Title: Mus musculus A-type voltage-gated potassium channel KCND1 (Kcnd1)

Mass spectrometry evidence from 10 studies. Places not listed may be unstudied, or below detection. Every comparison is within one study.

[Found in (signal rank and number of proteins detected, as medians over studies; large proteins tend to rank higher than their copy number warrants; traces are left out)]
hippocampal neurons; rank 3700 of 8000 (1 study)
striatum; rank 4000 of 8300 (2 studies, 2400 to 5600)
dorsal root ganglion; rank 5300 of 8800 (2 studies, 4500 to 6100)
spinal cord; rank 4800 of 6900 (1 study)
brain; rank 6700 of 9900 (1 study)

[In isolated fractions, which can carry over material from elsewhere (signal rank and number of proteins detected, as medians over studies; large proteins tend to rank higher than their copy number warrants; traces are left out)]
striatum, synaptosomes; rank 2100 of 7800 (1 study)

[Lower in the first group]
Tmed6 knockdown vs control [mouse MIN6 pancreatic beta-cells]: 1.8× (n=4)

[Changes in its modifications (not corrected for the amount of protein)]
S568 phosphorylation (Q03719): high KCl (56 mM, 5 min) vs low KCl (5.6 mM, 5 min) [cultured hippocampal neurons from mouse embryos (DIV21)]: 2.6× lower (n=4)
S568 phosphorylation (Q03719): pilocarpine-induced status epilepticus vs mock treatment, both 24 h after, diazepam given to both [hippocampus of adult male C57BL/6N mice]: 1.4× lower (n=4)